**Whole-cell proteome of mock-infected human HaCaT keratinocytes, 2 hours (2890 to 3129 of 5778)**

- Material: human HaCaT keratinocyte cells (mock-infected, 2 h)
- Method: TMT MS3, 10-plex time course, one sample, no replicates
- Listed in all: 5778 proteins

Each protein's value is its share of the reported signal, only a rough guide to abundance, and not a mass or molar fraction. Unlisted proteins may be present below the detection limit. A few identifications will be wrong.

{"gene": "HMGN5", "protein_id": "P82970", "protein": "High mobility group nucleosome-binding domain-containing protein 5", "amount (ppm)": 76}
{"gene": "ANKRD17", "protein_id": "O75179", "protein": "Ankyrin repeat domain-containing protein 17", "amount (ppm)": 76}
{"gene": "TWF2", "protein_id": "Q6IBS0", "protein": "Twinfilin-2", "amount (ppm)": 76}
{"gene": "SCAMP3", "protein_id": "O14828", "protein": "Secretory carrier-associated membrane protein 3", "amount (ppm)": 76}
{"gene": "RABGGTA", "protein_id": "Q92696", "protein": "Geranylgeranyl transferase type-2 subunit alpha", "amount (ppm)": 76}
{"gene": "GOLM1", "protein_id": "Q8NBJ4", "protein": "Golgi membrane protein 1", "amount (ppm)": 76}
{"gene": "MRPL53", "protein_id": "Q96EL3", "protein": "Large ribosomal subunit protein mL53", "amount (ppm)": 76}
{"gene": "ASCC2", "protein_id": "Q9H1I8", "protein": "Activating signal cointegrator 1 complex subunit 2", "amount (ppm)": 76}
{"gene": "ABHD10", "protein_id": "Q9NUJ1", "protein": "Palmitoyl-protein thioesterase ABHD10, mitochondrial", "amount (ppm)": 76}
{"gene": "MACROH2A2", "protein_id": "Q9P0M6", "protein": "Core histone macro-H2A.2", "amount (ppm)": 76}
{"gene": "CD2BP2", "protein_id": "O95400", "protein": "CD2 antigen cytoplasmic tail-binding protein 2", "amount (ppm)": 76}
{"gene": "BICD1", "protein_id": "Q96G01", "protein": "Protein bicaudal D homolog 1", "amount (ppm)": 76}
{"gene": "DCTD", "protein_id": "P32321", "protein": "Deoxycytidylate deaminase", "amount (ppm)": 76}
{"gene": "NUP85", "protein_id": "Q9BW27", "protein": "Nuclear pore complex protein Nup85", "amount (ppm)": 76}
{"gene": "PFDN4", "protein_id": "Q9NQP4", "protein": "Prefoldin subunit 4", "amount (ppm)": 76}
{"gene": "SPTY2D1", "protein_id": "Q68D10", "protein": "Protein SPT2 homolog", "amount (ppm)": 76}
{"gene": "RPP38", "protein_id": "P78345", "protein": "Ribonuclease P protein subunit p38", "amount (ppm)": 76}
{"gene": "LZIC", "protein_id": "Q8WZA0", "protein": "Protein LZIC", "amount (ppm)": 76}
{"gene": "DDX60", "protein_id": "Q8IY21", "protein": "Probable ATP-dependent RNA helicase DDX60", "amount (ppm)": 76}
{"gene": "PHF2", "protein_id": "O75151", "protein": "Lysine-specific demethylase PHF2", "amount (ppm)": 76}
{"gene": "SSNA1", "protein_id": "O43805", "protein": "Microtubule nucleation factor SSNA1", "amount (ppm)": 76}
{"gene": "RBM3", "protein_id": "P98179", "protein": "RNA-binding protein 3", "amount (ppm)": 75}
{"gene": "CDK7", "protein_id": "P50613", "protein": "Cyclin-dependent kinase 7", "amount (ppm)": 75}
{"gene": "RBBP8", "protein_id": "Q99708", "protein": "DNA endonuclease RBBP8", "amount (ppm)": 75}
{"gene": "CNPY2", "protein_id": "Q9Y2B0", "protein": "Protein canopy homolog 2", "amount (ppm)": 75}
{"gene": "MRPS27", "protein_id": "Q92552", "protein": "Small ribosomal subunit protein mS27", "amount (ppm)": 75}
{"gene": "USP36", "protein_id": "Q9P275", "protein": "Ubiquitin carboxyl-terminal hydrolase 36", "amount (ppm)": 75}
{"gene": "PRNP", "protein_id": "P04156", "protein": "Major prion protein", "amount (ppm)": 75}
{"gene": "FKBP2", "protein_id": "P26885", "protein": "Peptidyl-prolyl cis-trans isomerase FKBP2", "amount (ppm)": 75}
{"gene": "GPC1", "protein_id": "P35052", "protein": "Glypican-1", "amount (ppm)": 75}
{"gene": "DGCR8", "protein_id": "Q8WYQ5", "protein": "Microprocessor complex subunit DGCR8", "amount (ppm)": 75}
{"gene": "RPRD1B", "protein_id": "Q9NQG5", "protein": "Regulation of nuclear pre-mRNA domain-containing protein 1B", "amount (ppm)": 75}
{"gene": "RAB38", "protein_id": "P57729", "protein": "Ras-related protein Rab-38", "amount (ppm)": 75}
{"gene": "KRAS", "protein_id": "P01116", "protein": "GTPase KRas", "amount (ppm)": 75}
{"gene": "CDCP1", "protein_id": "Q9H5V8", "protein": "CUB domain-containing protein 1", "amount (ppm)": 75}
{"gene": "TPBG", "protein_id": "Q13641", "protein": "Trophoblast glycoprotein", "amount (ppm)": 75}
{"gene": "BUD31", "protein_id": "P41223", "protein": "Protein BUD31 homolog", "amount (ppm)": 75}
{"gene": "CDKAL1", "protein_id": "Q5VV42", "protein": "Threonylcarbamoyladenosine tRNA methylthiotransferase", "amount (ppm)": 75}
{"gene": "TUBG1", "protein_id": "P23258", "protein": "Tubulin gamma-1 chain", "amount (ppm)": 75}
{"gene": "GPRIN1", "protein_id": "Q7Z2K8", "protein": "G protein-regulated inducer of neurite outgrowth 1", "amount (ppm)": 75}
{"gene": "SHCBP1", "protein_id": "Q8NEM2", "protein": "SHC SH2 domain-binding protein 1", "amount (ppm)": 75}
{"gene": "ABCC4", "protein_id": "O15439", "protein": "ATP-binding cassette sub-family C member 4", "amount (ppm)": 75}
{"gene": "KIF20A", "protein_id": "O95235", "protein": "Kinesin-like protein KIF20A", "amount (ppm)": 75}
{"gene": "GOLGA1", "protein_id": "Q92805", "protein": "Golgin subfamily A member 1", "amount (ppm)": 75}
{"gene": "ZC3HC1", "protein_id": "Q86WB0", "protein": "Zinc finger C3HC-type protein 1", "amount (ppm)": 75}
{"gene": "CST3", "protein_id": "P01034", "protein": "Cystatin-C", "amount (ppm)": 75}
{"gene": "TOP3B", "protein_id": "O95985", "protein": "DNA topoisomerase 3-beta-1", "amount (ppm)": 75}
{"gene": "POLR3B", "protein_id": "Q9NW08", "protein": "DNA-directed RNA polymerase III subunit RPC2", "amount (ppm)": 75}
{"gene": "CHMP2A", "protein_id": "O43633", "protein": "Charged multivesicular body protein 2a", "amount (ppm)": 75}
{"gene": "RAB3D", "protein_id": "O95716", "protein": "Ras-related protein Rab-3D", "amount (ppm)": 75}
{"gene": "MID1", "protein_id": "O15344", "protein": "E3 ubiquitin-protein ligase Midline-1", "amount (ppm)": 75}
{"gene": "AURKA", "protein_id": "O14965", "protein": "Aurora kinase A", "amount (ppm)": 75}
{"gene": "TRMT112", "protein_id": "Q9UI30", "protein": "Multifunctional methyltransferase subunit TRM112-like protein", "amount (ppm)": 75}
{"gene": "LSM14A", "protein_id": "Q8ND56", "protein": "Protein LSM14 homolog A", "amount (ppm)": 75}
{"gene": "EEF2K", "protein_id": "O00418", "protein": "Eukaryotic elongation factor 2 kinase", "amount (ppm)": 75}
{"gene": "PAIP1", "protein_id": "Q9H074", "protein": "Polyadenylate-binding protein-interacting protein 1", "amount (ppm)": 75}
{"gene": "TRAPPC8", "protein_id": "Q9Y2L5", "protein": "Trafficking protein particle complex subunit 8", "amount (ppm)": 75}
{"gene": "H1-4", "protein_id": "P10412", "protein": "Histone H1.4", "amount (ppm)": 74}
{"gene": "MECR", "protein_id": "Q9BV79", "protein": "Enoyl-[acyl-carrier-protein] reductase, mitochondrial", "amount (ppm)": 74}
{"gene": "ATG7", "protein_id": "O95352", "protein": "Ubiquitin-like modifier-activating enzyme ATG7", "amount (ppm)": 74}
{"gene": "MATN2", "protein_id": "O00339", "protein": "Matrilin-2", "amount (ppm)": 74}
{"gene": "KAT8", "protein_id": "Q9H7Z6", "protein": "Histone acetyltransferase KAT8", "amount (ppm)": 74}
{"gene": "WASHC4", "protein_id": "Q2M389", "protein": "WASH complex subunit 4", "amount (ppm)": 74}
{"gene": "SAMM50", "protein_id": "Q9Y512", "protein": "Sorting and assembly machinery component 50 homolog", "amount (ppm)": 74}
{"gene": "PIGS", "protein_id": "Q96S52", "protein": "GPI-anchor transamidase component PIGS", "amount (ppm)": 74}
{"gene": "GAN", "protein_id": "Q9H2C0", "protein": "Gigaxonin", "amount (ppm)": 74}
{"gene": "ARF4", "protein_id": "P18085", "protein": "ADP-ribosylation factor 4", "amount (ppm)": 74}
{"gene": "TBL2", "protein_id": "Q9Y4P3", "protein": "Transducin beta-like protein 2", "amount (ppm)": 74}
{"gene": "ORC3", "protein_id": "Q9UBD5", "protein": "Origin recognition complex subunit 3", "amount (ppm)": 74}
{"gene": "ARFIP2", "protein_id": "P53365", "protein": "Arfaptin-2", "amount (ppm)": 74}
{"gene": "SLC38A1", "protein_id": "Q9H2H9", "protein": "Sodium-coupled neutral amino acid symporter 1", "amount (ppm)": 74}
{"gene": "GDAP2", "protein_id": "Q9NXN4", "protein": "Ganglioside-induced differentiation-associated protein 2", "amount (ppm)": 73}
{"gene": "PLEKHG3", "protein_id": "A1L390", "protein": "Pleckstrin homology domain-containing family G member 3", "amount (ppm)": 73}
{"gene": "EPS8", "protein_id": "Q12929", "protein": "Epidermal growth factor receptor kinase substrate 8", "amount (ppm)": 73}
{"gene": "TARS2", "protein_id": "Q9BW92", "protein": "Threonine--tRNA ligase, mitochondrial", "amount (ppm)": 73}
{"gene": "PPAT", "protein_id": "Q06203", "protein": "Amidophosphoribosyltransferase", "amount (ppm)": 73}
{"gene": "SNX33", "protein_id": "Q8WV41", "protein": "Sorting nexin-33", "amount (ppm)": 73}
{"gene": "PPP1R21", "protein_id": "Q6ZMI0", "protein": "Protein phosphatase 1 regulatory subunit 21", "amount (ppm)": 73}
{"gene": "GORASP2", "protein_id": "Q9H8Y8", "protein": "Golgi reassembly-stacking protein 2", "amount (ppm)": 73}
{"gene": "COMMD3", "protein_id": "Q9UBI1", "protein": "COMM domain-containing protein 3", "amount (ppm)": 73}
{"gene": "MRPL2", "protein_id": "Q5T653", "protein": "Large ribosomal subunit protein uL2m", "amount (ppm)": 73}
{"gene": "RAD21", "protein_id": "O60216", "protein": "Double-strand-break repair protein rad21 homolog", "amount (ppm)": 73}
{"gene": "UBXN7", "protein_id": "O94888", "protein": "UBX domain-containing protein 7", "amount (ppm)": 73}
{"gene": "KATNA1", "protein_id": "O75449", "protein": "Katanin p60 ATPase-containing subunit A1", "amount (ppm)": 73}
{"gene": "EXOC2", "protein_id": "Q96KP1", "protein": "Exocyst complex component 2", "amount (ppm)": 73}
{"gene": "DDX19A", "protein_id": "Q9NUU7", "protein": "ATP-dependent RNA helicase DDX19A", "amount (ppm)": 73}
{"gene": "PYCR3", "protein_id": "Q53H96", "protein": "Pyrroline-5-carboxylate reductase 3", "amount (ppm)": 73}
{"gene": "LLGL2", "protein_id": "Q6P1M3", "protein": "LLGL scribble cell polarity complex component 2", "amount (ppm)": 73}
{"gene": "TRIM47", "protein_id": "Q96LD4", "protein": "E3 ubiquitin-protein ligase TRIM47", "amount (ppm)": 73}
{"gene": "NCK1", "protein_id": "P16333", "protein": "SH2/SH3 adapter protein NCK1", "amount (ppm)": 73}
{"gene": "CEP350", "protein_id": "Q5VT06", "protein": "Centrosome-associated protein 350", "amount (ppm)": 73}
{"gene": "SNRPD1", "protein_id": "P62314", "protein": "Small nuclear ribonucleoprotein Sm D1", "amount (ppm)": 72}
{"gene": "MTMR6", "protein_id": "Q9Y217", "protein": "Phosphatidylinositol-3,5-bisphosphate 3-phosphatase MTMR6", "amount (ppm)": 72}
{"gene": "ARL3", "protein_id": "P36405", "protein": "ADP-ribosylation factor-like protein 3", "amount (ppm)": 72}
{"gene": "LGALS3BP", "protein_id": "Q08380", "protein": "Galectin-3-binding protein", "amount (ppm)": 72}
{"gene": "MED13", "protein_id": "Q9UHV7", "protein": "Mediator of RNA polymerase II transcription subunit 13", "amount (ppm)": 72}
{"gene": "ERLEC1", "protein_id": "Q96DZ1", "protein": "Endoplasmic reticulum lectin 1", "amount (ppm)": 72}
{"gene": "DYNLL2", "protein_id": "Q96FJ2", "protein": "Dynein light chain 2, cytoplasmic", "amount (ppm)": 72}
{"gene": "DCAF7", "protein_id": "P61962", "protein": "DDB1- and CUL4-associated factor 7", "amount (ppm)": 72}
{"gene": "CWC15", "protein_id": "Q9P013", "protein": "Spliceosome-associated protein CWC15 homolog", "amount (ppm)": 72}
{"gene": "PUM2", "protein_id": "Q8TB72", "protein": "Pumilio homolog 2", "amount (ppm)": 72}
{"gene": "KMT2D", "protein_id": "O14686", "protein": "Histone-lysine N-methyltransferase 2D", "amount (ppm)": 72}
{"gene": "ACSS2", "protein_id": "Q9NR19", "protein": "Acetyl-coenzyme A synthetase, cytoplasmic", "amount (ppm)": 72}
{"gene": "FAM76B", "protein_id": "Q5HYJ3", "protein": "Protein FAM76B", "amount (ppm)": 72}
{"gene": "KIF1C", "protein_id": "O43896", "protein": "Kinesin-like protein KIF1C", "amount (ppm)": 72}
{"gene": "SEC24D", "protein_id": "O94855", "protein": "Protein transport protein Sec24D", "amount (ppm)": 72}
{"gene": "RXRA", "protein_id": "P19793", "protein": "Retinoic acid receptor RXR-alpha", "amount (ppm)": 72}
{"gene": "BCL7B", "protein_id": "Q9BQE9", "protein": "B-cell CLL/lymphoma 7 protein family member B", "amount (ppm)": 72}
{"gene": "STX4", "protein_id": "Q12846", "protein": "Syntaxin-4", "amount (ppm)": 72}
{"gene": "POLB", "protein_id": "P06746", "protein": "DNA polymerase beta", "amount (ppm)": 72}
{"gene": "NFRKB", "protein_id": "Q6P4R8", "protein": "Nuclear factor related to kappa-B-binding protein", "amount (ppm)": 72}
{"gene": "NUB1", "protein_id": "Q9Y5A7", "protein": "NEDD8 ultimate buster 1", "amount (ppm)": 72}
{"gene": "RFC3", "protein_id": "P40938", "protein": "Replication factor C subunit 3", "amount (ppm)": 72}
{"gene": "ADI1", "protein_id": "Q9BV57", "protein": "Acireductone dioxygenase", "amount (ppm)": 71}
{"gene": "C9orf85", "protein_id": "Q96MD7", "protein": "Uncharacterized protein C9orf85", "amount (ppm)": 71}
{"gene": "VRK2", "protein_id": "Q86Y07", "protein": "Serine/threonine-protein kinase VRK2", "amount (ppm)": 71}
{"gene": "IPO11", "protein_id": "Q9UI26", "protein": "Importin-11", "amount (ppm)": 71}
{"gene": "GPALPP1", "protein_id": "Q8IXQ4", "protein": "GPALPP motifs-containing protein 1", "amount (ppm)": 71}
{"gene": "PAWR", "protein_id": "Q96IZ0", "protein": "PRKC apoptosis WT1 regulator protein", "amount (ppm)": 71}
{"gene": "TNPO2", "protein_id": "O14787", "protein": "Transportin-2", "amount (ppm)": 71}
{"gene": "SLC9A1", "protein_id": "P19634", "protein": "Sodium/hydrogen exchanger 1", "amount (ppm)": 71}
{"gene": "C14orf119", "protein_id": "Q9NWQ9", "protein": "Uncharacterized protein C14orf119", "amount (ppm)": 71}
{"gene": "CIR1", "protein_id": "Q86X95", "protein": "Corepressor interacting with RBPJ 1", "amount (ppm)": 71}
{"gene": "ZFAND5", "protein_id": "O76080", "protein": "AN1-type zinc finger protein 5", "amount (ppm)": 71}
{"gene": "PMVK", "protein_id": "Q15126", "protein": "Phosphomevalonate kinase", "amount (ppm)": 71}
{"gene": "FRG1", "protein_id": "Q14331", "protein": "Protein FRG1", "amount (ppm)": 71}
{"gene": "HSBP1", "protein_id": "O75506", "protein": "Heat shock factor-binding protein 1", "amount (ppm)": 71}
{"gene": "DCAF8", "protein_id": "Q5TAQ9", "protein": "DDB1- and CUL4-associated factor 8", "amount (ppm)": 71}
{"gene": "PGLS", "protein_id": "O95336", "protein": "6-phosphogluconolactonase", "amount (ppm)": 71}
{"gene": "NIF3L1", "protein_id": "Q9GZT8", "protein": "NIF3-like protein 1", "amount (ppm)": 71}
{"gene": "LXN", "protein_id": "Q9BS40", "protein": "Latexin", "amount (ppm)": 71}
{"gene": "PPP1CB", "protein_id": "P62140", "protein": "Serine/threonine-protein phosphatase PP1-beta catalytic subunit", "amount (ppm)": 71}
{"gene": "ARHGEF18", "protein_id": "Q6ZSZ5", "protein": "Rho guanine nucleotide exchange factor 18", "amount (ppm)": 71}
{"gene": "INPP5K", "protein_id": "Q9BT40", "protein": "Inositol polyphosphate 5-phosphatase K", "amount (ppm)": 71}
{"gene": "C1D", "protein_id": "Q13901", "protein": "Nuclear nucleic acid-binding protein C1D", "amount (ppm)": 71}
{"gene": "SUDS3", "protein_id": "Q9H7L9", "protein": "Sin3 histone deacetylase corepressor complex component SDS3", "amount (ppm)": 71}
{"gene": "STRN4", "protein_id": "Q9NRL3", "protein": "Striatin-4", "amount (ppm)": 71}
{"gene": "GABPB1", "protein_id": "Q06547", "protein": "GA-binding protein subunit beta-1", "amount (ppm)": 71}
{"gene": "MAP4K4", "protein_id": "O95819", "protein": "Mitogen-activated protein kinase kinase kinase kinase 4", "amount (ppm)": 71}
{"gene": "MVK", "protein_id": "Q03426", "protein": "Mevalonate kinase", "amount (ppm)": 71}
{"gene": "UFD1", "protein_id": "Q92890", "protein": "Ubiquitin recognition factor in ER-associated degradation protein 1", "amount (ppm)": 71}
{"gene": "AFTPH", "protein_id": "Q6ULP2", "protein": "Aftiphilin", "amount (ppm)": 71}
{"gene": "ARFGAP3", "protein_id": "Q9NP61", "protein": "ADP-ribosylation factor GTPase-activating protein 3", "amount (ppm)": 71}
{"gene": "PPP2R5E", "protein_id": "Q16537", "protein": "Serine/threonine-protein phosphatase 2A 56 kDa regulatory subunit epsilon isoform", "amount (ppm)": 71}
{"gene": "SH3PXD2A", "protein_id": "Q5TCZ1", "protein": "SH3 and PX domain-containing protein 2A", "amount (ppm)": 70}
{"gene": "MTCL2", "protein_id": "O94964", "protein": "Microtubule cross-linking factor 2", "amount (ppm)": 70}
{"gene": "SGTB", "protein_id": "Q96EQ0", "protein": "Small glutamine-rich tetratricopeptide repeat-containing protein beta", "amount (ppm)": 70}
{"gene": "HAUS1", "protein_id": "Q96CS2", "protein": "HAUS augmin-like complex subunit 1", "amount (ppm)": 70}
{"gene": "ATP6V0D1", "protein_id": "P61421", "protein": "V-type proton ATPase subunit d 1", "amount (ppm)": 70}
{"gene": "C1orf198", "protein_id": "Q9H425", "protein": "Uncharacterized protein C1orf198", "amount (ppm)": 70}
{"gene": "BLVRB", "protein_id": "P30043", "protein": "Flavin reductase (NADPH)", "amount (ppm)": 70}
{"gene": "CDYL", "protein_id": "Q9Y232", "protein": "Chromodomain Y-like protein", "amount (ppm)": 70}
{"gene": "MYO7A", "protein_id": "Q13402", "protein": "Unconventional myosin-VIIa", "amount (ppm)": 70}
{"gene": "SNX27", "protein_id": "Q96L92", "protein": "Sorting nexin-27", "amount (ppm)": 70}
{"gene": "UBE2Z", "protein_id": "Q9H832", "protein": "Ubiquitin-conjugating enzyme E2 Z", "amount (ppm)": 70}
{"gene": "GNA13", "protein_id": "Q14344", "protein": "Guanine nucleotide-binding protein subunit alpha-13", "amount (ppm)": 70}
{"gene": "SRSF7", "protein_id": "Q16629", "protein": "Serine/arginine-rich splicing factor 7", "amount (ppm)": 70}
{"gene": "QRSL1", "protein_id": "Q9H0R6", "protein": "Glutamyl-tRNA(Gln) amidotransferase subunit A, mitochondrial", "amount (ppm)": 70}
{"gene": "TBL1X", "protein_id": "O60907", "protein": "F-box-like/WD repeat-containing protein TBL1X", "amount (ppm)": 70}
{"gene": "NDRG3", "protein_id": "Q9UGV2", "protein": "Protein NDRG3", "amount (ppm)": 70}
{"gene": "HYPK", "protein_id": "Q9NX55", "protein": "Huntingtin-interacting protein K", "amount (ppm)": 70}
{"gene": "FKBP1A", "protein_id": "P62942", "protein": "Peptidyl-prolyl cis-trans isomerase FKBP1A", "amount (ppm)": 70}
{"gene": "MAT2B", "protein_id": "Q9NZL9", "protein": "Methionine adenosyltransferase 2 subunit beta", "amount (ppm)": 70}
{"gene": "CTBP1", "protein_id": "Q13363", "protein": "C-terminal-binding protein 1", "amount (ppm)": 70}
{"gene": "AKR1C2", "protein_id": "P52895", "protein": "Aldo-keto reductase family 1 member C2", "amount (ppm)": 70}
{"gene": "RMC1", "protein_id": "Q96DM3", "protein": "Regulator of MON1-CCZ1 complex", "amount (ppm)": 70}
{"gene": "ATF7IP", "protein_id": "Q6VMQ6", "protein": "Activating transcription factor 7-interacting protein 1", "amount (ppm)": 70}
{"gene": "TTK", "protein_id": "P33981", "protein": "Dual specificity protein kinase TTK", "amount (ppm)": 70}
{"gene": "DNAJB6", "protein_id": "O75190", "protein": "DnaJ homolog subfamily B member 6", "amount (ppm)": 70}
{"gene": "CRK", "protein_id": "P46108", "protein": "Adapter molecule crk", "amount (ppm)": 70}
{"gene": "HDHD2", "protein_id": "Q9H0R4", "protein": "Haloacid dehalogenase-like hydrolase domain-containing protein 2", "amount (ppm)": 70}
{"gene": "MKLN1", "protein_id": "Q9UL63", "protein": "Muskelin", "amount (ppm)": 70}
{"gene": "AKAP8L", "protein_id": "Q9ULX6", "protein": "A-kinase anchor protein 8-like", "amount (ppm)": 70}
{"gene": "ECSIT", "protein_id": "Q9BQ95", "protein": "Evolutionarily conserved signaling intermediate in Toll pathway, mitochondrial", "amount (ppm)": 69}
{"gene": "GCC1", "protein_id": "Q96CN9", "protein": "GRIP and coiled-coil domain-containing protein 1", "amount (ppm)": 69}
{"gene": "MRM1", "protein_id": "Q6IN84", "protein": "rRNA methyltransferase 1, mitochondrial", "amount (ppm)": 69}
{"gene": "PAXX", "protein_id": "Q9BUH6", "protein": "Protein PAXX", "amount (ppm)": 69}
{"gene": "RBL1", "protein_id": "P28749", "protein": "Retinoblastoma-like protein 1", "amount (ppm)": 69}
{"gene": "MTCH2", "protein_id": "Q9Y6C9", "protein": "Mitochondrial carrier homolog 2", "amount (ppm)": 69}
{"gene": "ZNHIT3", "protein_id": "Q15649", "protein": "Zinc finger HIT domain-containing protein 3", "amount (ppm)": 69}
{"gene": "ITGA3", "protein_id": "P26006", "protein": "Integrin alpha-3", "amount (ppm)": 69}
{"gene": "NXN", "protein_id": "Q6DKJ4", "protein": "Nucleoredoxin", "amount (ppm)": 69}
{"gene": "NDUFB10", "protein_id": "O96000", "protein": "NADH dehydrogenase [ubiquinone] 1 beta subcomplex subunit 10", "amount (ppm)": 69}
{"gene": "DNAAF10", "protein_id": "Q96MX6", "protein": "Dynein axonemal assembly factor 10", "amount (ppm)": 69}
{"gene": "EPN1", "protein_id": "Q9Y6I3", "protein": "Epsin-1", "amount (ppm)": 69}
{"gene": "NUMB", "protein_id": "P49757", "protein": "Protein numb homolog", "amount (ppm)": 69}
{"gene": "BIN1", "protein_id": "O00499", "protein": "Myc box-dependent-interacting protein 1", "amount (ppm)": 69}
{"gene": "NSUN5", "protein_id": "Q96P11", "protein": "28S rRNA (cytosine-C(5))-methyltransferase", "amount (ppm)": 69}
{"gene": "ARHGEF16", "protein_id": "Q5VV41", "protein": "Rho guanine nucleotide exchange factor 16", "amount (ppm)": 69}
{"gene": "ATP6V1G1", "protein_id": "O75348", "protein": "V-type proton ATPase subunit G 1", "amount (ppm)": 69}
{"gene": "SEPHS1", "protein_id": "P49903", "protein": "Selenide, water dikinase 1", "amount (ppm)": 69}
{"gene": "GPRC5A", "protein_id": "Q8NFJ5", "protein": "Retinoic acid-induced protein 3", "amount (ppm)": 69}
{"gene": "CHMP5", "protein_id": "Q9NZZ3", "protein": "Charged multivesicular body protein 5", "amount (ppm)": 69}
{"gene": "AATF", "protein_id": "Q9NY61", "protein": "Protein AATF", "amount (ppm)": 69}
{"gene": "ZC3H7A", "protein_id": "Q8IWR0", "protein": "Zinc finger CCCH domain-containing protein 7A", "amount (ppm)": 69}
{"gene": "RHOA", "protein_id": "P61586", "protein": "Transforming protein RhoA", "amount (ppm)": 69}
{"gene": "CCDC51", "protein_id": "Q96ER9", "protein": "Mitochondrial potassium channel", "amount (ppm)": 69}
{"gene": "DHCR7", "protein_id": "Q9UBM7", "protein": "7-dehydrocholesterol reductase", "amount (ppm)": 69}
{"gene": "CYB5A", "protein_id": "P00167", "protein": "Cytochrome b5", "amount (ppm)": 69}
{"gene": "NSUN4", "protein_id": "Q96CB9", "protein": "5-cytosine rRNA methyltransferase NSUN4", "amount (ppm)": 69}
{"gene": "MED17", "protein_id": "Q9NVC6", "protein": "Mediator of RNA polymerase II transcription subunit 17", "amount (ppm)": 68}
{"gene": "ERCC5", "protein_id": "P28715", "protein": "DNA excision repair protein ERCC-5", "amount (ppm)": 68}
{"gene": "LANCL2", "protein_id": "Q9NS86", "protein": "LanC-like protein 2", "amount (ppm)": 68}
{"gene": "MRPL41", "protein_id": "Q8IXM3", "protein": "Large ribosomal subunit protein mL41", "amount (ppm)": 68}
{"gene": "TFDP1", "protein_id": "Q14186", "protein": "Transcription factor Dp-1", "amount (ppm)": 68}
{"gene": "LLPH", "protein_id": "Q9BRT6", "protein": "Protein LLP homolog", "amount (ppm)": 68}
{"gene": "NHSL3", "protein_id": "Q9P206", "protein": "NHS-like protein 3", "amount (ppm)": 68}
{"gene": "MBP", "protein_id": "P02686", "protein": "Myelin basic protein", "amount (ppm)": 68}
{"gene": "RPTOR", "protein_id": "Q8N122", "protein": "Regulatory-associated protein of mTOR", "amount (ppm)": 68}
{"gene": "CACTIN", "protein_id": "Q8WUQ7", "protein": "Splicing factor Cactin", "amount (ppm)": 68}
{"gene": "ASAP2", "protein_id": "O43150", "protein": "Arf-GAP with SH3 domain, ANK repeat and PH domain-containing protein 2", "amount (ppm)": 68}
{"gene": "EIF4ENIF1", "protein_id": "Q9NRA8", "protein": "Eukaryotic translation initiation factor 4E transporter", "amount (ppm)": 68}
{"gene": "TM9SF1", "protein_id": "O15321", "protein": "Transmembrane 9 superfamily member 1", "amount (ppm)": 68}
{"gene": "ANAPC1", "protein_id": "Q9H1A4", "protein": "Anaphase-promoting complex subunit 1", "amount (ppm)": 68}
{"gene": "CHD1L", "protein_id": "Q86WJ1", "protein": "Chromodomain-helicase-DNA-binding protein 1-like", "amount (ppm)": 68}
{"gene": "RBM12", "protein_id": "Q9NTZ6", "protein": "RNA-binding protein 12", "amount (ppm)": 68}
{"gene": "ANKRD11", "protein_id": "Q6UB99", "protein": "Ankyrin repeat domain-containing protein 11", "amount (ppm)": 68}
{"gene": "WDR70", "protein_id": "Q9NW82", "protein": "WD repeat-containing protein 70", "amount (ppm)": 68}
{"gene": "BAG2", "protein_id": "O95816", "protein": "BAG family molecular chaperone regulator 2", "amount (ppm)": 68}
{"gene": "SMN1", "protein_id": "Q16637", "protein": "Survival motor neuron protein", "amount (ppm)": 68}
{"gene": "GATD3", "protein_id": "P0DPI2", "protein": "Glutamine amidotransferase-like class 1 domain-containing protein 3, mitochondrial", "amount (ppm)": 68}
{"gene": "IVNS1ABP", "protein_id": "Q9Y6Y0", "protein": "Influenza virus NS1A-binding protein", "amount (ppm)": 68}
{"gene": "EXOSC9", "protein_id": "Q06265", "protein": "Exosome complex component RRP45", "amount (ppm)": 68}
{"gene": "STX3", "protein_id": "Q13277", "protein": "Syntaxin-3", "amount (ppm)": 68}
{"gene": "RABL6", "protein_id": "Q3YEC7", "protein": "Rab-like protein 6", "amount (ppm)": 68}
{"gene": "OAS3", "protein_id": "Q9Y6K5", "protein": "2'-5'-oligoadenylate synthase 3", "amount (ppm)": 68}
{"gene": "YIPF5", "protein_id": "Q969M3", "protein": "Protein YIPF5", "amount (ppm)": 68}
{"gene": "ATP2B4", "protein_id": "P23634", "protein": "Plasma membrane calcium-transporting ATPase 4", "amount (ppm)": 68}
{"gene": "DUS3L", "protein_id": "Q96G46", "protein": "tRNA-dihydrouridine(47) synthase [NAD(P)(+)]-like", "amount (ppm)": 68}
{"gene": "FAM98B", "protein_id": "Q52LJ0", "protein": "Protein FAM98B", "amount (ppm)": 67}
{"gene": "GCC2", "protein_id": "Q8IWJ2", "protein": "GRIP and coiled-coil domain-containing protein 2", "amount (ppm)": 67}
{"gene": "MRPS26", "protein_id": "Q9BYN8", "protein": "Small ribosomal subunit protein mS26", "amount (ppm)": 67}
{"gene": "VPS26B", "protein_id": "Q4G0F5", "protein": "Vacuolar protein sorting-associated protein 26B", "amount (ppm)": 67}
{"gene": "SPOUT1", "protein_id": "Q5T280", "protein": "28S rRNA (uridine-N(3))-methyltransferase", "amount (ppm)": 67}
{"gene": "TMEM87A", "protein_id": "Q8NBN3", "protein": "Transmembrane protein 87A", "amount (ppm)": 67}
{"gene": "BLM", "protein_id": "P54132", "protein": "RecQ-like DNA helicase BLM", "amount (ppm)": 67}
{"gene": "PIP5K1A", "protein_id": "Q99755", "protein": "Phosphatidylinositol 4-phosphate 5-kinase type-1 alpha", "amount (ppm)": 67}
{"gene": "PGP", "protein_id": "A6NDG6", "protein": "Glycerol-3-phosphate phosphatase", "amount (ppm)": 67}
{"gene": "MYO5B", "protein_id": "Q9ULV0", "protein": "Unconventional myosin-Vb", "amount (ppm)": 67}
{"gene": "RBMXL3", "protein_id": "Q8N7X1", "protein": "RNA-binding motif protein, X-linked-like-3", "amount (ppm)": 67}